MRPL18 – mitochondrial ribosomal protein L18 in Equus caballus [ENSECAP00000010237]

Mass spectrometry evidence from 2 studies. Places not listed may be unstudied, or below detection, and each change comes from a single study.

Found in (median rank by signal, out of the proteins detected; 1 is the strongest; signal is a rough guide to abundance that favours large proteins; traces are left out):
- left ventricle; rank 1700 of 4500 (1 study)
- right ventricle; rank 1800 of 4600 (1 study)
- right atrium; rank 2100 of 4800 (1 study)
- left atrium; rank 2000 of 3800 (2 studies, 1900 to 2100)